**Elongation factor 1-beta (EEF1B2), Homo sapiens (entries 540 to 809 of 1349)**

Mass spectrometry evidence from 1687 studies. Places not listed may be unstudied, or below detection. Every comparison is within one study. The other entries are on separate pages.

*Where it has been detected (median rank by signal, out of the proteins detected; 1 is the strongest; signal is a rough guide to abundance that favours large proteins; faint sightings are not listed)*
- thymus: rank 390 of 3100 (1 study)
- iPSC-derived astrocytes (Homo sapiens with JC polyomavirus): rank 620 of 7600 (1 study)
- liver sinusoidal endothelial cells: rank 590 of 6800 (1 study)
- embryonic stem cells: rank 610 of 7100 (6 studies, 240 to 1200)
- exocrine pancreas parenchyma: rank 360 of 2500 (1 study)
- trophoblast stem cells: rank 520 of 5200 (2 studies, 240 to 810)
- SCC13 cells: rank 480 of 4400 (1 study)
- neurons: rank 550 of 5800 (1 study)
- gingival crevicular fluid (Homo sapiens with microbial community): rank 360 of 2500 (1 study)
- cardiac organoids: rank 530 of 5200 (2 studies, 500 to 570)
- THP-1 macrophages (Homo sapiens with Vaccinia virus): rank 620 of 7200 (1 study)
- RH36 cells: rank 480 of 4300 (1 study)
- double-positive cells: rank 560 of 5800 (1 study)
- skin: rank 420 of 3200 (12 studies, middle half 290 to 480)
- A673 cells: rank 580 of 5900 (2 studies, 560 to 600)
- hepatocyte spheroids: rank 430 of 3200 (3 studies, 220 to 490)
- oral squamous cell carcinoma: rank 510 of 4600 (1 study)
- RPTEC/TERT1 cells: rank 440 of 3300 (2 studies, 330 to 550)
- endometrial stromal cells: rank 270 of 1300 (1 study)
- neural retina: rank 220 of 810 (1 study)
- myoblasts (Homo sapiens with Zika virus): rank 440 of 3300 (1 study)
- HCCLM3 cells: rank 590 of 5800 (1 study)
- naive pluripotent stem cells: rank 510 of 4300 (1 study)
- bone marrow stromal stem cells: rank 470 of 3700 (1 study)
- monocytes: rank 420 of 2900 (4 studies, 270 to 900)
- sensorimotor cortex: rank 440 of 3200 (1 study)
- peripheral blood AML blasts: rank 580 of 5500 (1 study)
- brain organoids (Homo sapiens with Oropouche virus): rank 570 of 5200 (1 study)
- patient-derived glioblastoma cells: rank 500 of 4100 (1 study)
- H1944 cells: rank 410 of 2700 (1 study)
- nasal epithelium ALI culture (Homo sapiens with Severe acute respiratory syndrome coronavirus 2): rank 520 of 4300 (1 study)
- pheochromocytoma cells: rank 480 of 3600 (1 study)
- hippocampal graft (Homo sapiens with Mus musculus): rank 690 of 7600 (1 study)
- high-grade glioma: rank 470 of 3500 (2 studies, 430 to 500)
- SNU-475 cells: rank 250 of 1000 (1 study)
- articular cartilage: rank 490 of 3800 (2 studies, 250 to 740)
- TT cells: rank 720 of 8100 (1 study)
- HSB-2 cells: rank 460 of 3300 (1 study)
- OECM-1 cells: rank 650 of 6700 (1 study)
- iPSC-derived neurons: rank 660 of 6800 (6 studies, 85 to 1300)
- VCaP cells: rank 630 of 6300 (2 studies, 440 to 820)
- primary hepatocytes: rank 560 of 4900 (3 studies, 520 to 650)
- NCI-H838 cells: rank 450 of 3100 (1 study)
- menstrual blood-derived mesenchymal stem cells: rank 290 of 1300 (1 study)
- BT12 cells: rank 390 of 2400 (1 study)
- ovary: rank 490 of 3600 (2 studies, 230 to 740)
- iPSC-derived neural stem cells (Homo sapiens with Zika virus): rank 310 of 1500 (1 study)
- RC-K8 cells: rank 720 of 7800 (1 study)
- OKF6/TERT1 cells: rank 530 of 4100 (1 study)
- lymph node: rank 370 of 2000 (1 study)
- Hs 578T cells: rank 620 of 5600 (2 studies, 520 to 720)
- platelets: rank 460 of 3100 (7 studies, 190 to 1100)
- low-density neutrophils: rank 470 of 3200 (1 study)
- bronchial epithelial cells (Homo sapiens with Severe acute respiratory syndrome coronavirus 2): rank 600 of 5400 (1 study)
- brainstem organoids: rank 450 of 3000 (1 study)
- K029A cells: rank 680 of 6600 (1 study)
- endometrial organoids: rank 270 of 1100 (1 study)
- microglia: rank 710 of 7200 (1 study)
- nasal epithelium ALI culture: rank 550 of 4300 (1 study)
- chronic lymphocytic leukemia cells: rank 520 of 3800 (3 studies, 470 to 800)
- trophectoderm-like cells: rank 780 of 8600 (1 study)
- Patu-T cells: rank 440 of 2800 (1 study)
- CD4+CCR6+ T cells: rank 600 of 5000 (1 study)
- NALM-6 cells: rank 770 of 8100 (1 study)
- PC-3 and PC-3M cells: rank 440 of 2600 (1 study)
- AML blasts: rank 650 of 5800 (2 studies, 580 to 720)
- bone marrow: rank 530 of 3800 (2 studies, 520 to 540)
- middle temporal gyrus: rank 490 of 3200 (1 study)
- right ventricle myocardium: rank 440 of 2600 (1 study)
- fibroblasts (Homo sapiens with Human betaherpesvirus 5): rank 720 of 6900 (1 study)
- BxPC-3 cells: rank 500 of 3300 (3 studies, 210 to 530)
- liver microtissues: rank 310 of 1300 (1 study)
- CD8+ T cell clones: rank 460 of 2800 (1 study)
- mature scar: rank 320 of 1400 (1 study)
- breast tumor: rank 520 of 3700 (8 studies, middle half 390 to 600)
- SGBS preadipocytes: rank 440 of 2600 (1 study)
- ovarian carcinoma: rank 580 of 4400 (1 study)
- T2 cells: rank 600 of 4700 (1 study)
- BT-549 cells: rank 670 of 5900 (4 studies, 260 to 730)
- temporal cortex: rank 610 of 4800 (2 studies, 520 to 700)
- soleus muscle: rank 610 of 4700 (2 studies, 460 to 760)
- hepatic stellate cells: rank 710 of 6400 (1 study)
- epidermis: rank 410 of 2100 (4 studies, 340 to 510)
- peripheral blood mononuclear cells: rank 690 of 5900 (5 studies, 510 to 1500)
- SU-DIPGXIII cells: rank 460 of 2600 (1 study)
- induced hepatocytes: rank 690 of 5900 (1 study)
- hepatocytes: rank 540 of 3500 (7 studies, 350 to 830)
- bronchial epithelial cells (Homo sapiens with Severe acute respiratory syndrome-related coronavirus): rank 670 of 5400 (1 study)
- left ventricle myocardium: rank 380 of 1700 (2 studies, 290 to 470)
- right atrial appendage: rank 570 of 3900 (1 study)
- breast: rank 470 of 2600 (5 studies, 240 to 720)
- CD4+ T cells: rank 660 of 5200 (4 studies, 420 to 950)
- CD34+ hematopoietic stem/progenitor cells: rank 760 of 7000 (1 study)
- lentoid bodies: rank 860 of 8700 (1 study)
- iPSC-derived neural cells: rank 840 of 8300 (1 study)
- memory T cells: rank 690 of 5500 (1 study)
- N/TERT-1 keratinocytes: rank 770 of 6900 (1 study)
- ileum: rank 560 of 3500 (1 study)
- SCC-25 cells: rank 540 of 3300 (1 study)
- placental villi (Homo sapiens with Zika virus): rank 530 of 3200 (1 study)
- medulla oblongata: rank 510 of 2900 (1 study)
- air-liquid interface bronchial epithelial cultures (Homo sapiens with Rhinovirus C): rank 410 of 1900 (1 study)
- peripheral blood leukocytes: rank 600 of 4100 (1 study)
- prostate tumor xenograft: rank 370 of 1500 (1 study)
- stem cell-derived cardiomyocyte aggregates: rank 600 of 4000 (1 study)
- intestine: rank 460 of 2400 (2 studies, 140 to 780)
- 92-1 cells: rank 520 of 2900 (1 study)
- H226 cells: rank 540 of 3100 (1 study)
- olfactory mucosa: rank 560 of 3300 (1 study)
- naive B cells: rank 560 of 3300 (2 studies, 540 to 580)
- blood platelets: rank 500 of 2600 (4 studies, 450 to 1100)
- nasal mucosa: rank 480 of 2400 (2 studies, 440 to 530)
- interventricular septum: rank 730 of 5400 (1 study)
- iPSC-derived astrocytes: rank 820 of 6800 (4 studies, 190 to 1200)
- iPSC-derived skeletal muscle cells: rank 340 of 1200 (1 study)
- induced regulatory T cells: rank 590 of 3500 (1 study)
- prostate tumor orthograft (Homo sapiens with Mus musculus): rank 540 of 3000 (1 study)
- iPS cells: rank 620 of 3800 (4 studies, 390 to 800)
- liver: rank 690 of 4700 (21 studies, middle half 530 to 840)
- glomeruli: rank 630 of 3800 (2 studies, 480 to 780)
- subcutaneous adipose tissue: rank 560 of 3100 (4 studies, 270 to 920)
- umbilical cord blood: rank 480 of 2200 (1 study)
- TEX cells: rank 850 of 6800 (1 study)
- UPMM2 cells: rank 570 of 3000 (1 study)
- lung: rank 600 of 3400 (9 studies, middle half 360 to 730)
- osteoblasts: rank 880 of 7100 (1 study)
- PNT1A cells: rank 760 of 5300 (1 study)
- epidermal keratinocytes: rank 570 of 2900 (3 studies, 330 to 1300)
- SUIT-2.028 cells: rank 440 of 1700 (1 study)
- left ventricle: rank 750 of 5000 (5 studies, 520 to 990)
- urinary bladder: rank 590 of 3100 (2 studies, 410 to 760)
- naive T cells: rank 780 of 5400 (1 study)
- testis: rank 660 of 3900 (2 studies, 620 to 710)
- colon mucosa: rank 650 of 3700 (4 studies, 520 to 710)
- thyroid gland: rank 680 of 4000 (3 studies, 440 to 760)
- carotid atherosclerotic plaque: rank 590 of 3000 (2 studies, 470 to 710)
- pluripotent stem cell-derived neurons: rank 690 of 4100 (1 study)
- 1411H cells: rank 500 of 2100 (1 study)
- glioblastoma: rank 640 of 3400 (8 studies, middle half 460 to 800)
- premotor cortex: rank 660 of 3700 (1 study)
- blood neutrophils: rank 680 of 3900 (8 studies, middle half 440 to 850)
- colon: rank 720 of 4300 (9 studies, middle half 410 to 910)
- iPSC-derived podocytes: rank 640 of 3400 (1 study)
- bronchoalveolar lavage fluid (Homo sapiens with Severe acute respiratory syndrome coronavirus 2): rank 300 of 720 (1 study)
- stem cell-derived cerebral organoids: rank 820 of 5600 (1 study)
- pancreatic duct-like organoids: rank 800 of 5200 (2 studies, 530 to 1100)
- adrenal medulla: rank 550 of 2400 (1 study)
- pancreatic tumor stroma: rank 490 of 1900 (1 study)
- differentiated SH-SY5Y cells: rank 410 of 1300 (1 study)
- decidua: rank 490 of 1900 (1 study)
- dermal interstitial fluid: rank 410 of 1300 (1 study)
- SNU-423 cells: rank 930 of 6600 (1 study)
- synovial membrane: rank 950 of 7000 (1 study)
- cerebellum: rank 700 of 3700 (5 studies, 320 to 1600)
- A549 cells (Homo sapiens with Human adenovirus C serotype 5): rank 860 of 5600 (1 study)
- ReN-derived astrocytes: rank 560 of 2300 (1 study)
- maternal-fetal contact region: rank 400 of 1200 (1 study)
- urothelial cells (Homo sapiens with BK polyomavirus): rank 1000 of 7500 (1 study)
- mammary epithelial and breast cancer cell lines: rank 760 of 4300 (1 study)
- frontal cortex: rank 680 of 3500 (6 studies, 320 to 1200)
- MCF7 and T47D cells: rank 1000 of 7400 (1 study)
- glioblastoma stem cells: rank 630 of 2900 (2 studies, 410 to 850)
- liver spheroids: rank 710 of 3700 (2 studies, 440 to 990)
- iPSC-derived microglia: rank 810 of 4800 (4 studies, 500 to 2000)
- pancreatic neuroendocrine neoplasm: rank 980 of 7000 (1 study)
- iPSC-derived endothelial cells: rank 970 of 6700 (1 study)
- brain: rank 810 of 4700 (5 studies, 460 to 1400)
- urothelial cells: rank 1000 of 7500 (1 study)
- C-28/I2 cells: rank 740 of 3800 (1 study)
- distal colon: rank 470 of 1600 (1 study)
- NCI-H660 cells: rank 1200 of 9500 (1 study)
- hepatic progenitor cells: rank 690 of 3400 (1 study)
- retina: rank 760 of 4100 (2 studies, 650 to 880)
- tear fluid: rank 580 of 2400 (7 studies, 260 to 910)
- left atrium: rank 880 of 5300 (1 study)
- embryo: rank 420 of 1200 (1 study)
- amniotic fluid cells: rank 630 of 2700 (1 study)
- regulatory T cells: rank 680 of 3100 (1 study)
- cerebellar cortex: rank 470 of 1500 (1 study)
- nasal secretions: rank 460 of 1400 (1 study)
- bone marrow leukemic blasts: rank 570 of 2200 (1 study)
- Burkitt lymphoma tumor: rank 860 of 4900 (1 study)
- differentiated neurons: rank 700 of 3200 (1 study)
- infrarenal aorta: rank 600 of 2300 (1 study)
- skeletal muscle myotubes: rank 720 of 3400 (2 studies, 310 to 1100)
- duodenum: rank 450 of 1300 (2 studies, 390 to 520)
- 3D intestinal model (Homo sapiens with Entamoeba histolytica): rank 440 of 1200 (1 study)
- embryoid bodies: rank 1100 of 7200 (1 study)
- WI-38 cells: rank 630 of 2500 (1 study)
- amnion: rank 580 of 2100 (1 study)
- CD4+ CAR-T cells: rank 900 of 5100 (1 study)
- iPSC-derived neuronal cells: rank 1100 of 7600 (1 study)
- CD8+ T cells: rank 610 of 2400 (4 studies, 450 to 790)
- KYSE-270 cells: rank 1100 of 8300 (1 study)
- UM-UC-3 cells: rank 810 of 4100 (2 studies, 350 to 1300)
- sperm: rank 730 of 3300 (8 studies, middle half 610 to 940)
- 3D intestinal model: rank 420 of 1100 (1 study)
- fibroblastic foci: rank 570 of 2000 (2 studies, 480 to 660)
- metastatic pancreatic ductal adenocarcinoma tumor: rank 1100 of 7000 (1 study)
- neural stem cell spheroids: rank 660 of 2600 (1 study)
- UPMM3 cells: rank 730 of 3200 (1 study)
- femoral artery: rank 780 of 3600 (1 study)
- myospheres: rank 640 of 2500 (1 study)
- oral squamous cell carcinoma tissue: rank 530 of 1700 (1 study)
- skull: rank 840 of 4200 (2 studies, 740 to 940)
- pelvis: rank 950 of 5400 (1 study)
- cervix: rank 280 of 460 (1 study)
- B cells: rank 700 of 2900 (3 studies, 540 to 2700)
- prostate cancer organoids: rank 1100 of 7100 (1 study)
- coronary artery: rank 390 of 880 (1 study)
- proximal colon: rank 520 of 1600 (1 study)
- lung alveoli: rank 550 of 1700 (1 study)
- medulla-derived Silk-Ovarioids: rank 320 of 580 (1 study)
- hair shaft: rank 280 of 440 (1 study)
- sputum: rank 630 of 2200 (2 studies, 410 to 860)
- tear fluid and conjunctival cells: rank 450 of 1100 (1 study)
- adipose tissue mast cells: rank 740 of 3000 (1 study)
- podocytes: rank 680 of 2400 (1 study)
- conventional CD4+ T cells: rank 750 of 3000 (1 study)
- ocular surface: rank 550 of 1600 (1 study)
- D283 Med cells: rank 1300 of 9600 (1 study)
- LNCaP-abl cells: rank 600 of 1900 (1 study)
- hepatocyte-like cells: rank 790 of 3300 (1 study)
- upper respiratory tract swabs (Homo sapiens with Severe acute respiratory syndrome coronavirus 2): rank 480 of 1200 (1 study)
- melanoma tumor: rank 730 of 2700 (1 study)
- brainstem: rank 890 of 4000 (1 study)
- skeletal muscle: rank 650 of 2100 (16 studies, middle half 490 to 890)
- chorionic villi: rank 480 of 1100 (2 studies, 430 to 520)
- cortical organoids: rank 980 of 4800 (5 studies, 210 to 1900)
- UPMD2 cells: rank 800 of 3200 (1 study)
- amygdala: rank 600 of 1700 (1 study)
- cortex-derived Silk-Ovarioids: rank 350 of 580 (1 study)
- epiretinal membrane: rank 490 of 1200 (1 study)
- adrenal gland: rank 1200 of 6300 (3 studies, 630 to 1700)
- skeletal muscle fibers: rank 680 of 2200 (7 studies, 260 to 1400)
- white matter: rank 820 of 3100 (4 studies, 340 to 1200)
- ventricular zone: rank 750 of 2600 (1 study)
- kidney tubulointerstitium: rank 1200 of 6800 (1 study)
- reticulocytes: rank 510 of 1200 (1 study)
- MDA-MB-435 cells: rank 670 of 2000 (1 study)
- ascending colon: rank 710 of 2300 (1 study)
- CD3+ T cells: rank 840 of 3100 (1 study)
- olfactory bulb: rank 830 of 3000 (2 studies, 780 to 890)
- honeycomb cyst airway: rank 900 of 3500 (1 study)
- KBM-7 cells: rank 1300 of 7500 (1 study)
- prefrontal cortex: rank 620 of 1600 (3 studies, 510 to 880)
- internal thoracic artery endothelial cells: rank 840 of 3000 (1 study)
- gingival epithelial cells: rank 520 of 1100 (1 study)
- skeletal muscle organoids: rank 470 of 920 (1 study)
- Flp-In T-REx 293 cells: rank 1400 of 8300 (1 study)
- RT-112 cells: rank 790 of 2600 (2 studies, 70 to 1500)
- renal proximal tubular epithelial cells: rank 1400 of 7500 (1 study)
- NCM460 cells: rank 570 of 1300 (1 study)
- kidney: rank 850 of 3000 (9 studies, middle half 540 to 1200)
- lymph node perfusate: rank 600 of 1500 (1 study)
- CHME3 cells: rank 980 of 3800 (1 study)
- vestibular schwannoma: rank 370 of 530 (1 study)
- terminal ileum: rank 630 of 1500 (1 study)
- renal proximal tubular epithelial cells (Homo sapiens with BK polyomavirus): rank 1400 of 7500 (1 study)
- mitral valve: rank 880 of 3000 (1 study)
- retinal pigment epithelium: rank 1400 of 7100 (1 study)
- type 1 skeletal muscle fibers: rank 710 of 1900 (1 study)
- cortical plate: rank 830 of 2600 (1 study)
- monocytes (Homo sapiens with Zika virus): rank 880 of 2800 (1 study)
- skin dermal-epidermal junction: rank 500 of 920 (1 study)
- OMM2.3 cells: rank 960 of 3300 (1 study)
- acute myeloid leukemia cells: rank 1100 of 4300 (1 study)
- cerebral cortex: rank 1200 of 5500 (5 studies, 580 to 1800)
- sonicate fluid: rank 730 of 1900 (2 studies, 620 to 830)
- heart left ventricle: rank 940 of 3100 (5 studies, 680 to 1300)